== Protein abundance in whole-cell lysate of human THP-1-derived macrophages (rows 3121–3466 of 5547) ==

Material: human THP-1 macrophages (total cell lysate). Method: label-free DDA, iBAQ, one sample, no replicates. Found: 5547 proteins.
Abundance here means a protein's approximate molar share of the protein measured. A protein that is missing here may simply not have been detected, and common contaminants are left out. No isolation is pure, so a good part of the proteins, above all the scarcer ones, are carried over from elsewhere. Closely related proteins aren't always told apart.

symbol	accession	amount (ppm)	known location
HYI	Q5T013	14	
DHX30	Q7L2E3	14	cytoplasm and mitochondrion
GSK3A	P49840	14	
WIPI2	Q9Y4P8	14	preautophagosomal structure membrane
NDUFA7	O95182	14	mitochondrion
EXOC4	Q96A65	14	midbody and midbody ring
FBXL20	Q96IG2	14	cytoplasm
CDKN2AIP	Q9NXV6	14	nucleus and nucleoplasm
SAR1B	Q9Y6B6	14	endoplasmic reticulum and Golgi
ARHGAP10	A1A4S6	14	cytoplasm and perinuclear region
PUM1	Q14671	14	cytoplasm and p-body
MTMR14	Q8NCE2	14	cytoplasm
PARN	O95453	14	nucleus and cytoplasm
NELFA	Q9H3P2	14	nucleus
RASSF5	Q8WWW0	14	cytoplasm and cytoskeleton
GHDC	Q8N2G8	14	endoplasmic reticulum and nucleus
OS9	Q13438	14	endoplasmic reticulum
MRPL35	Q9NZE8	14	mitochondrion
TMA16	Q96EY4	14	nucleus
TBC1D15	Q8TC07	14	cytoplasm
MAP4K4	O95819	14	cytoplasm
CNK3/IPCEF1/IPCEF1	G9CGD6	14	
ARMC1	Q9NVT9	14	cytoplasm and mitochondrion
ALG1	Q9BT22	14	endoplasmic reticulum
WRB	H7C384	14	
RAI14	Q9P0K7	14	cytoplasm and cytoskeleton
EMC4	Q5J8M3	14	endoplasmic reticulum
CEP85	Q6P2H3	14	cytoplasm and cytoskeleton
NUMBL	Q9Y6R0	14	cytoplasm
FER1L4	A9Z1Z3	14	
LPCAT3	Q6P1A2	14	endoplasmic reticulum
MKI67	P46013	14	chromosome and nucleus
CD59	P13987	14	cell membrane and secreted
ACAD8	Q9UKU7	14	mitochondrion
CST3	P01034	14	secreted
SKAP2	O75563	13	cytoplasm
ACBD5	Q5T8D3	13	peroxisome
SYMPK	Q92797	13	cytoplasm and cytoskeleton
B3GLCT	Q6Y288	13	endoplasmic reticulum
SPAG7	O75391	13	nucleus
WASHC2A/WASHC2C	Q641Q2	13	early endosome membrane and cell membrane
RRP9	O43818	13	nucleus and nucleolus
METAP2	P50579	13	cytoplasm
TGOLN2	O43493	13	cell membrane and Golgi
SLC25A15	Q9Y619	13	mitochondrion
COPG2	Q9UBF2	13	cytoplasm and cytosol
PEX16	Q9Y5Y5	13	peroxisome
ATPAF2	Q8N5M1	13	mitochondrion
PANK4	Q9NVE7	13	cytoplasm
SPRYD7	Q5W111	13	
NUP50	Q9UKX7	13	nucleus and nuclear pore complex
BCL10	O95999	13	cytoplasm and perinuclear region
WDR18	Q9BV38	13	nucleus and nucleolus
ABCB1	P08183	13	cell membrane and apical cell membrane
MCMBP	Q9BTE3	13	nucleus
NXT2/NXT1	Q9NPJ8	13	nucleus and cytoplasm
PYCR1	P32322	13	mitochondrion
FMR1	Q06787	13	cytoplasm and cytoplasmic ribonucleoprotein granule
CARD9	Q9H257	13	cytoplasm
RBM28	Q9NW13	13	nucleus and nucleolus
IGBP1	P78318	13	cytoplasm
LDB1	Q86U70	13	nucleus
ARFGEF1	Q9Y6D6	13	cytoplasm and perinuclear region
CMC2	Q9NRP2	13	mitochondrion
KIAA2013	Q8IYS2	13	membrane
CLPTM1L	Q96KA5	13	endoplasmic reticulum
COX6B1	P14854	13	mitochondrion
ANKFY1	Q9P2R3	13	cytoplasm and endosome membrane
RAB4B	P61018	13	cell membrane and early endosome membrane
ZNRF2	Q8NHG8	13	endosome membrane and lysosome
ALDH1A2	O94788	13	cytoplasm
SLC12A6	Q9UHW9	13	cell membrane and basolateral cell membrane
DCTN4	Q9UJW0	13	cytoplasm and cytoskeleton
SLC7A6OS	Q96CW6	13	cytoplasm and nucleus
CD2AP	Q9Y5K6	13	cytoplasm and cytoskeleton
COMMD10	Q9Y6G5	13	cytoplasm and nucleus
USP33	Q8TEY7	13	cytoplasm and perinuclear region
NCF2	P19878	13	cytoplasm
SEC14L2	O76054	13	cytoplasm and nucleus
PLS3	P13797	13	cytoplasm
POLR2K	P53803	13	nucleus and nucleolus
RIMOC1	A6NDU8	13	cytoplasm and cytosol
MRPL32	Q9BYC8	13	mitochondrion
PLEKHF2	Q9H8W4	13	early endosome membrane and endoplasmic reticulum
PDXDC1	Q6P996	13	
RFC2	P35250	13	nucleus
DTNBP1	Q96EV8	13	cytoplasm and cytoplasmic vesicle membrane
SMIM12	Q96EX1	13	membrane
SEC23A	Q15436	13	cytoplasmic vesicle and copii-coated vesicle membrane
HACD2	Q6Y1H2	13	endoplasmic reticulum
ROCK1	Q13464	13	cytoplasm and cytoskeleton
DTD1	Q8TEA8	13	nucleus and cytoplasm
KDM1A	O60341	13	nucleus and chromosome
XPO5	Q9HAV4	13	nucleus and cytoplasm
NUP107	P57740	13	nucleus and nuclear pore complex
LUZP1	Q86V48	13	cytoplasm and cytoskeleton
LARS2	Q15031	13	mitochondrion
EMC10	Q5UCC4	13	endoplasmic reticulum and secreted
PFKFB4	Q16877	13	
NCBP2	P52298	13	nucleus and cytoplasm
NFYC	Q13952	13	nucleus
ALDH3A2	P51648	13	microsome membrane and endoplasmic reticulum
UTP23	Q9BRU9	13	nucleus and nucleolus
TRAPPC4	Q9Y296	13	postsynaptic cell membrane and Golgi
SETD3	Q86TU7	13	cytoplasm and nucleus
TASOR	Q9UK61	13	nucleus and chromosome
SPRYD4	Q8WW59	13	
VTI1A	Q96AJ9	12	cytoplasmic vesicle and Golgi
GPX7	Q96SL4	12	secreted
DHRS7B	Q6IAN0	12	endoplasmic reticulum
SMYD5	Q6GMV2	12	cytoplasm
MTHFS	P49914	12	cytoplasm
GFER	P55789	12	mitochondrion and cytoplasm
SCARB1	Q8WTV0	12	cell membrane and membrane
ZC3HC1	Q86WB0	12	nucleus
NSUN4	Q96CB9	12	mitochondrion
PPOX	P50336	12	mitochondrion
PON2	Q15165	12	membrane
ARMC6	Q6NXE6	12	
TMUB1	Q9BVT8	12	membrane and postsynaptic cell membrane
NUP133	Q8WUM0	12	nucleus and nuclear pore complex
LYRM2	Q9NU23	12	mitochondrion
ACYP2	P14621	12	
PPP4R2	Q9NY27	12	cytoplasm and cytoskeleton
APOBEC3F	Q8IUX4	12	cytoplasm and p-body
STRN4	Q9NRL3	12	cytoplasm
TNFAIP3	P21580	12	cytoplasm and nucleus
SRFBP1	Q8NEF9	12	cytoplasm and perinuclear region
NUDT16L1	Q9BRJ7	12	nucleus
XAB2	Q9HCS7	12	nucleus
MYEF2	Q9P2K5	12	nucleus
NDE1	Q9NXR1	12	cytoplasm and cytoskeleton
RUSF1	Q96GQ5	12	membrane
VPS39	Q96JC1	12	cytoplasm and lysosome
MSTO1	Q9BUK6	12	mitochondrion and cytoplasm
SRSF4	Q08170	12	nucleus
NIP7	Q9Y221	12	nucleus and nucleolus
NLE1	Q9NVX2	12	nucleus and nucleolus
RAD1	O60671	12	nucleus
PDP1	Q9P0J1	12	mitochondrion
NUDT1	P36639	12	cytoplasm and cytosol
RNF170	Q96K19	12	endoplasmic reticulum
RDH14	Q9HBH5	12	
LRCH1	Q9Y2L9	12	cytoplasm
GID8	Q9NWU2	12	cytoplasm and nucleus
RB1	P06400	12	nucleus and cytoplasm
DNAAF10	Q96MX6	12	dynein axonemal particle
SNRNP27	Q8WVK2	12	nucleus
PRAF2	O60831	12	endosome membrane
POLR1E	Q9GZS1	12	nucleus and nucleolus
DDX24	Q9GZR7	12	cytoplasm and nucleus
PHYKPL	Q8IUZ5	12	mitochondrion
NME6	O75414	12	
CLN6	Q9NWW5	12	endoplasmic reticulum
RGCC	Q9H4X1	12	cytoplasm and nucleus
MT-ND4	P03905	12	mitochondrion
AP3S2/ARPIN	P59780	12	Golgi and cytoplasmic vesicle membrane
TRMT1L	Q7Z2T5	12	nucleus and nucleolus
LAGE3	Q14657	12	cytoplasm and nucleus
PIK3AP1	Q6ZUJ8	12	cytoplasm and cell membrane
GBF1	Q92538	12	Golgi and endoplasmic reticulum
DPYSL4	O14531	12	cytoplasm
LMF2	Q9BU23	12	endoplasmic reticulum
RBM27	Q9P2N5	12	cytoplasm and nucleus
METTL1	Q9UBP6	12	nucleus
CCDC71	Q8IV32	12	
FNDC3B	Q53EP0	12	membrane
DGKZ	Q13574	12	nucleus and cytoplasm
VPS37C	A5D8V6	12	late endosome membrane
GOLIM4	O00461	12	Golgi and endosome membrane
MSH2	P43246	12	nucleus and chromosome
RAF1	P04049	12	cytoplasm and cell membrane
EIF4E2	O60573	12	cytoplasm and p-body
NAA20	P61599	12	cytoplasm and nucleus
YAP1	P46937	12	cytoplasm and nucleus
GDAP1	Q8TB36	12	mitochondrion and cytoplasm
SMARCC1	Q92922	12	nucleus and cytoplasm
FLOT1	O75955	12	cell membrane and endosome
SETD7	Q8WTS6	12	nucleus and chromosome
GABPA	Q06546	12	nucleus
BPTF	Q12830	12	cytoplasm and nucleus
CNOT2	Q9NZN8	12	cytoplasm and nucleus
TRMT11	Q7Z4G4	12	cytoplasm
WTAP	Q15007	12	nucleus and nucleoplasm
MRPS33	Q9Y291	12	mitochondrion
COQ6	Q9Y2Z9	12	mitochondrion and Golgi
ARHGEF6	Q15052	12	cell projection and lamellipodium
ASMTL	O95671	11	
PPP2R5E	Q16537	11	cytoplasm
MMTAG2	Q9BU76	11	
TASOR2	Q5VWN6	11	
HK3	P52790	11	
ESS2	Q96DF8	11	nucleus
CEP170	Q5SW79	11	cytoplasm and cytoskeleton
UBXN6	Q9BZV1	11	cytoplasm and cytosol
IFIT3	O14879	11	cytoplasm and mitochondrion
COL17A1	Q9UMD9	11	cell junction and hemidesmosome
UTP18	Q9Y5J1	11	nucleus and nucleolus
EMC6	Q9BV81	11	endoplasmic reticulum
ZNF512	Q96ME7	11	nucleus
NUDT9	Q9BW91	11	mitochondrion
SLC25A32	Q9H2D1	11	mitochondrion
HSPA14	Q0VDF9	11	cytoplasm and cytosol
PDS5B	Q9NTI5	11	nucleus
APLP2	Q06481	11	cell membrane and nucleus
ASCC1	Q8N9N2	11	nucleus
ACAP2	Q15057	11	cell membrane and endosome membrane
STAM2	O75886	11	cytoplasm and early endosome membrane
ITPRIP	Q8IWB1	11	cell membrane and nucleus
SRGN	P10124	11	cytoplasmic granule and cytolytic granule
CYP20A1	Q6UW02	11	membrane
CRLF3	Q8IUI8	11	cytoplasm
EXOC7	Q9UPT5	11	cytoplasm and cytosol
MFN2	O95140	11	mitochondrion
WDR55	Q9H6Y2	11	nucleus and nucleolus
C11orf54	Q9H0W9	11	nucleus and cytoplasm
METTL18	O95568	11	cytoplasm and cytosol
BECN1	Q14457	11	cytoplasm and Golgi
DHRS1	Q96LJ7	11	endoplasmic reticulum
NT5DC2	Q9H857	11	cytoplasm
AGPAT2	O15120	11	endoplasmic reticulum
TSC22D4	Q9Y3Q8	11	nucleus and cytoplasm
AKR1D1	P51857	11	cytoplasm
REPS1	Q96D71	11	membrane and clathrin-coated pit
DHRS9	Q9BPW9	11	microsome membrane and endoplasmic reticulum
WDR43	Q15061	11	nucleus and nucleolus
FUCA1	P04066	11	lysosome
CLN3	Q13286	11	lysosome and late endosome
HEATR1	Q9H583	11	nucleus and nucleolus
WDR91	A4D1P6	11	early endosome membrane and late endosome membrane
PRP4K	Q13523	11	nucleus and chromosome
JMJD6	Q6NYC1	11	nucleus and nucleoplasm
EMP3	P54852	11	membrane
PDPK1/PDPK2P	O15530	11	cytoplasm and nucleus
SMN1	Q16637	11	nucleus and gem
VIPAS39	Q9H9C1	11	cytoplasm and cytoplasmic vesicle
FAR2	Q96K12	11	peroxisome
NQO2	P16083	11	cytoplasm
ADAMTS7	Q9UKP4	11	secreted and extracellular space
PIK3CD	O00329	11	cytoplasm
IRAK4	Q9NWZ3	11	cytoplasm
TJAP1	Q5JTD0	11	Golgi and cell junction
DDX47	Q9H0S4	11	nucleus and nucleolus
SMARCD2	Q92925	11	nucleus
STX11	O75558	11	membrane and Golgi
KDSR	Q06136	11	endoplasmic reticulum
MACF1	Q9UPN3	11	cytoplasm and cytoskeleton
GIGYF2	Q6Y7W6	11	
GOLM1	Q8NBJ4	11	Golgi
QRSL1	Q9H0R6	11	mitochondrion
PI4KB	Q9UBF8	11	endomembrane system and mitochondrion
MRM3	Q9HC36	11	mitochondrion
MAN1B1	Q9UKM7	11	endoplasmic reticulum
LIMK1	P53667	11	cytoplasm and nucleus
PPP2R5C	Q13362	11	nucleus and chromosome
SERINC1	Q9NRX5	11	endoplasmic reticulum
EEPD1	Q7L9B9	11	
IL18R1	Q13478	11	membrane
PPP1R12C	Q9BZL4	11	cytoplasm and cytoskeleton
RETREG3	Q86VR2	11	endoplasmic reticulum
CNOT3	O75175	11	cytoplasm and nucleus
PPP4C	P60510	11	cytoplasm and nucleus
SATB1	Q01826	11	nucleus and pml body
ACYP1	P07311	11	
NMRAL1	Q9HBL8	11	cytoplasm and perinuclear region
MAIP1	Q8WWC4	11	mitochondrion
RNF40	O75150	11	nucleus
PIGX	Q8TBF5	11	endoplasmic reticulum
CEBPZ	Q03701	11	nucleus
IBA57	Q5T440	11	mitochondrion
SKIC3	Q6PGP7	11	cytoplasm and nucleus
JUN	P05412	11	nucleus
SNX8	Q9Y5X2	11	early endosome membrane
MTMR6	Q9Y217	11	cytoplasm and endoplasmic reticulum
TANGO2	Q6ICL3	11	cytoplasm and mitochondrion
MED20	Q9H944	11	nucleus
MIPEP	Q99797	11	mitochondrion
TGFBI	Q15582	11	secreted and extracellular space
HSF1	Q00613	11	nucleus and cytoplasm
DAP	P51397	11	
NOSIP	Q9Y314	11	cytoplasm and nucleus
S100A8	P05109	11	secreted and cytoplasm
MVB12A	Q96EY5	11	cytoplasm and nucleus
ETNK1	Q9HBU6	10	cytoplasm
PDCL	Q13371	10	cell projection and cilium
ANKRD13D	Q6ZTN6	10	cell membrane and late endosome
RNF126	Q9BV68	10	cytoplasm and nucleus
PLCH1	Q4KWH8	10	cytoplasm and membrane
MIA3	Q5JRA6	10	endoplasmic reticulum
CDK2	P24941	10	cytoplasm and cytoskeleton
SEC11C	Q9BY50	10	endoplasmic reticulum
POLR2D	O15514	10	nucleus
IMP4	Q96G21	10	nucleus and nucleolus
TK1	P04183	10	cytoplasm
NCKIPSD	Q9NZQ3	10	nucleus
MAGED2	Q9UNF1	10	
ZNF346	Q9UL40	10	nucleus and nucleolus
THOC7	Q6I9Y2	10	cytoplasm and nucleus
NBN	O60934	10	nucleus and chromosome
PIGK	Q92643	10	endoplasmic reticulum
DNTTIP2	Q5QJE6	10	nucleus and nucleolus
RRP1B	Q14684	10	nucleus and nucleolus
PPP2R1B	P30154	10	
LRRC25	Q8N386	10	membrane and cytoplasm
ARFGAP1	Q8N6T3	10	cytoplasm and Golgi
SLC25A44	Q96H78	10	mitochondrion
PAK1	Q13153	10	cytoplasm and cell junction
ATL2	Q8NHH9	10	endoplasmic reticulum
ASAP1	Q9ULH1	10	cytoplasm and membrane
C19orf53	Q9UNZ5	10	
DENND3	A2RUS2	10	cytoplasm
KIAA0930	Q6ICG6	10	
CCDC50	Q8IVM0	10	cytoplasm
ASCC3	Q8N3C0	10	nucleus and cytoplasm
NUP214	P35658	10	nucleus and nuclear pore complex
SEPTIN3	Q9UH03	10	cytoplasm and cytoskeleton
PPP1R12A	O14974	10	cytoplasm and cytoskeleton
ADAP1	O75689	10	nucleus and cytoplasm
DHX57	Q6P158	10	
TLE3	Q04726	10	nucleus
UBXN4	Q92575	10	endoplasmic reticulum and nucleus
DTWD1	Q8N5C7	10	nucleus
MAX	P61244	10	nucleus and cell projection
RBM26	Q5T8P6	10	
MRPS15	P82914	10	mitochondrion
NUP88	Q99567	10	nucleus and nuclear pore complex
ST14	Q9Y5Y6	10	membrane
RRP8	O43159	10	nucleus and nucleolus
DUS2	Q9NX74	10	cytoplasm and endoplasmic reticulum
PNKP	Q96T60	10	nucleus and chromosome
ZNF326	Q5BKZ1	10	nucleus
RBM7	Q9Y580	10	nucleus and nucleoplasm
B3GAT3	O94766	10	Golgi
TMEM214	Q6NUQ4	10	endoplasmic reticulum
NOP53	Q9NZM5	10	nucleus and nucleolus
CRELD1	Q96HD1	10	membrane
NDUFAF3	Q9BU61	10	nucleus and mitochondrion
OARD1	Q9Y530	10	nucleus and nucleoplasm
RNF114	Q9Y508	9.9	cytoplasm and nucleus
BNIP2	Q12982	9.9	cytoplasm and perinuclear region
SSBP2	P81877	9.9	nucleus
NELFB	Q8WX92	9.9	nucleus
TFCP2	Q12800	9.9	nucleus
PLD4	Q96BZ4	9.9	endoplasmic reticulum and Golgi
EXOC3	O60645	9.9	cytoplasm and perinuclear region
NSMAF	Q92636	9.9	